atpG, ATP synthase gamma chain, Pseudomonas aeruginosa

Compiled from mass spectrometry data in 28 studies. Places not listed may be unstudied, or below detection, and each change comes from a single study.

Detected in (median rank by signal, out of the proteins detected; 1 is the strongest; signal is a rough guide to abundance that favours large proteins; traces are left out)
- cultured cells (Pseudomonas aeruginosa with Pseudomonas phage WCHPA-P1); #38 of 3400 (1 study)
- intracellular in epithelial cells (Pseudomonas aeruginosa with Homo sapiens); #190 of 4200 (1 study)
- cultured cells; #160 of 2600 (21 studies, middle half 120 to 260)
- cultured cells (Pseudomonas aeruginosa with Pseudomonas phage phiKZ); #220 of 3000 (2 studies, 180 to 250)
- pellicle biofilm; #340 of 1800 (1 study)

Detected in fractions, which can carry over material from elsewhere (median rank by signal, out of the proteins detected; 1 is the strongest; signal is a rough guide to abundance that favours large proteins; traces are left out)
- cultured cells, membranes; #95 of 3600 (1 study)
- cultured cells, soluble fraction; #300 of 2200 (1 study)
- cultured cells, extracellular vesicles; #300 of 1500 (2 studies, 190 to 420)

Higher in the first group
- carbenicillin (4 h) vs untreated 4 h control, in Pseudomonas aeruginosa clinical isolate LESB58 grown in cation-adjusted Mueller-Hinton broth: 1.7× (n=4)
- nutrient-replete growth vs 48 h nitrogen starvation, in Pseudomonas aeruginosa UCBPP-PA14 cells in MOPS minimal medium: 1.5× (n=4)
- 3 h vs 1 h of growth, in Pseudomonas aeruginosa PA14 liquid cultures: 1.6× (n=4)

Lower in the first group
- 6 h vs 1 h of growth, in Pseudomonas aeruginosa PA14 liquid cultures: 1.8× (n=4)
- 10 h vs 1 h of growth, in Pseudomonas aeruginosa PA14 liquid cultures: 1.8× (n=4)